== Rattus norvegicus Tjp1 Tight junction protein ZO-1 ==

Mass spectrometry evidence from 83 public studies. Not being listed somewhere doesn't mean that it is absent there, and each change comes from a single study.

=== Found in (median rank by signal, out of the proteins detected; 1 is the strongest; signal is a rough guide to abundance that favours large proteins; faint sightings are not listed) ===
  heart primordium	no. 310 of 7200 (1 study)
  primitive heart tube	no. 340 of 7100 (1 study)
  neurointermediate lobe of pituitary	no. 580 of 7400 (2 studies, 440 to 720)
  lateral septum	no. 420 of 3800 (1 study)
  glomerulus	no. 540 of 6200 (1 study)
  lung	no. 640 of 5100 (3 studies, 530 to 960)
  R28 cells	no. 630 of 4200 (1 study)
  right atrium	no. 740 of 5700 (1 study)
  cardiomyocyte-neuron co-culture	no. 520 of 2500 (1 study)
  C6 cells	no. 390 of 1300 (1 study)
  left atrium	no. 820 of 5600 (1 study)
  visual cortex	no. 480 of 1900 (1 study)
  right ventricle	no. 830 of 5300 (1 study)
  left ventricle	no. 840 of 5400 (1 study)
  heart ventricle	no. 540 of 2100 (1 study)
  oligodendrocyte precursor cells	no. 680 of 3400 (1 study)
  trigeminal ganglion	no. 990 of 4800 (1 study)
  INS-1 832/13 cells	no. 840 of 3200 (1 study)
  cardiomyocytes	no. 940 of 4000 (3 studies, 250 to 1000)
  INS-1E cells	no. 1600 of 10000 (1 study)
  cerebellar white matter	no. 1200 of 4900 (1 study)
  heart left ventricle	no. 1000 of 3300 (4 studies, 510 to 1800)
  spinal cord	no. 1500 of 6200 (3 studies, 780 to 2400)
  bone marrow mesenchymal stromal cells	no. 1600 of 7300 (1 study)
  frontal cortex	no. 1500 of 5800 (2 studies, 780 to 2200)
  nucleus accumbens	no. 1500 of 5900 (2 studies, 1300 to 1700)
  hippocampus	no. 1300 of 4600 (8 studies, middle half 920 to 2100)
  INS-1 cells	no. 1400 of 5000 (1 study)
  heart	no. 1100 of 3200 (10 studies, middle half 920 to 1300)
  atrial cardiomyocytes	no. 1300 of 4400 (1 study)
  cardiac fibroblasts	no. 1100 of 2800 (1 study)
  cerebellum molecular layer	no. 1500 of 5100 (1 study)
  kidney	no. 1500 of 5100 (5 studies, 1100 to 2000)
  cerebral cortex	no. 1300 of 3900 (1 study)
  Sertoli cells	no. 1400 of 4400 (1 study)
  kidney tubules	no. 1700 of 5900 (1 study)
  astrocytes	no. 1400 of 3700 (1 study)
  prostate	no. 1400 of 3900 (1 study)
  liver	no. 1400 of 3500 (10 studies, middle half 1100 to 1500)
  submandibular gland	no. 1600 of 4700 (1 study)
  spermatids	no. 1700 of 4200 (1 study)
  medial prefrontal cortex	no. 1800 of 4500 (1 study)
  medial amygdala	no. 1800 of 4500 (1 study)
  spermatocytes	no. 1800 of 4300 (1 study)
  neocortex	no. 1600 of 3300 (1 study)
  testis	no. 1600 of 3000 (4 studies, 1500 to 2100)
  PC12 cells	no. 1800 of 3600 (3 studies, 940 to 1800)
  cultured neuronal cells	no. 2400 of 6300 (1 study)
  brain	no. 1700 of 3300 (5 studies, 860 to 2500)
  spleen	no. 1700 of 2600 (1 study)
  cortical neurons	no. 2500 of 4700 (1 study)

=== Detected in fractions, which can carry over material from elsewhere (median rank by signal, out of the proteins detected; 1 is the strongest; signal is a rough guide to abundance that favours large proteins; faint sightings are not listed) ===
  INS-1E cells, nucleus	no. 260 of 9300 (1 study)
  spermatids, manchette	no. 140 of 1700 (1 study)
  precision-cut lung slices, culture medium	no. 60 of 220 (1 study)
  frontal cortex, synaptosomes	no. 770 of 6700 (1 study)
  L6 myoblasts, membranes	no. 790 of 6200 (1 study)
  right ventricle, mitochondria	no. 730 of 2500 (1 study)
  hippocampus, synaptoneurosomes	no. 1100 of 3800 (1 study)
  INS-1E cells, membranes	no. 2800 of 9300 (1 study)

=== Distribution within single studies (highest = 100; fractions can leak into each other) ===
  lung 100, heart 33, kidney 21, liver 21, down to spleen 11
  lung 100, testis 29, kidney 25, skeletal muscle 13
  fractions of INS-1E cells: nucleus 100, whole 7, cytoplasm 4, membranes 3

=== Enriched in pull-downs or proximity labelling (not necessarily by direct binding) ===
  TTBK2 pull-down vs GFP control, in streptavidin pull-downs of biotinylated proteins from cultured rat cortical neurons expressing BioID2 fusions: 5.2x (n=3)

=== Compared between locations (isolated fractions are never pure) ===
  cytoplasm vs total lysate, in Rattus norvegicus INS-1E cells: 2.5x lower (n=3)
  membrane fraction vs total lysate, in Rattus norvegicus INS-1E cells: 3x lower (n=3)
  nucleus vs total lysate, in Rattus norvegicus INS-1E cells: 13x higher (n=3)
  kidney vs lung, in Rattus norvegicus: 4.3x lower (n=8, technical repeats)
  tubules vs glomeruli, after ex vivo perifusion, in Rattus norvegicus: 5.3x lower (n=3)
  lung vs kidney, in Rattus norvegicus: 3.7x higher (n=4)
  skeletal muscle vs heart, in Rattus norvegicus: 2.5x lower (n=8, technical repeats)
  leg muscle vs kidney, in Rattus norvegicus: 1.7x lower (n=4)

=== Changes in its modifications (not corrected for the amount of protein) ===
  S1576 phosphorylation (A0A0G2K2P5): DNP vs untreated, in differentiated rat L6 myotubes: 2.7x lower (n=4)
  S1576 phosphorylation (A0A0G2K2P5): thapsigargin vs untreated, in differentiated rat L6 myotubes: 2.1x higher (n=4)
  S1577 phosphorylation (A0A0G2K2P5): thapsigargin vs untreated, in differentiated rat L6 myotubes: quantified only in thapsigargin (n=4)
  S212 phosphorylation (A0A0G2K2P5): DNP vs untreated, in differentiated rat L6 myotubes: 3.8x lower (n=4)
  S212 phosphorylation (A0A0G2K2P5): aripiprazole vs untreated, in differentiated rat L6 myotubes: 2.2x lower (n=4)
  S212 phosphorylation (A0A0G2K2P5): thapsigargin vs untreated, in differentiated rat L6 myotubes: 2.1x higher (n=4)
  S215 phosphorylation (A0A0G2K2P5): DNP vs untreated, in differentiated rat L6 myotubes: 3x lower (n=4)
  S215 phosphorylation (A0A0G2K2P5): aripiprazole vs untreated, in differentiated rat L6 myotubes: 2.2x lower (n=4)
  S215 phosphorylation (A0A0G2K2P5): AICAR and A-769662 vs untreated, in differentiated rat L6 myotubes: 2.5x lower (n=3)
  S215 phosphorylation (A0A0G2K2P5): thapsigargin vs untreated, in differentiated rat L6 myotubes: 4.7x higher (n=4)
  S215 phosphorylation (A0A0G2K2P5): hyperosmotic stress vs untreated, in differentiated rat L6 myotubes: 2.1x higher (n=3)
  S294 phosphorylation (A0A0G2K2P5): aripiprazole vs untreated, in differentiated rat L6 myotubes: 1.9x higher (n=4)
  S297 phosphorylation (A0A0G2K2P5): DNP vs untreated, in differentiated rat L6 myotubes: 1.7x higher (n=4)
  S297 phosphorylation (A0A0G2K2P5): aripiprazole vs untreated, in differentiated rat L6 myotubes: 1.6x higher (n=4)
  S300 phosphorylation (A0A0G2K2P5): aripiprazole vs untreated, in differentiated rat L6 myotubes: 1.6x higher (n=4)
  S617 phosphorylation (A0A0G2K2P5): hyperosmotic stress vs untreated, in differentiated rat L6 myotubes: 1.6x lower (n=3)
  S899 phosphorylation (A0A0G2K2P5): myocardial hypertrophy and fibrosis model vs control, in rat cardiac cells in an in vitro model of myocardial hypertrophy and fibrosis: 1.6x higher (n=3)